Equus caballus ETFRF1 (LYR motif-containing protein 5-like protein)

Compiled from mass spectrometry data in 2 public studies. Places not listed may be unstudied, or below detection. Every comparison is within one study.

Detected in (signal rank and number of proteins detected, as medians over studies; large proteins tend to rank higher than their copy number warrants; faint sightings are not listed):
- right ventricle: #1400 of 4600 (1 study)
- left ventricle: #1300 of 3600 (2 studies, 1200 to 1400)
- left atrium: #1700 of 3800 (2 studies, 1300 to 2000)
- right atrium: #1900 of 3900 (2 studies, 1800 to 1900)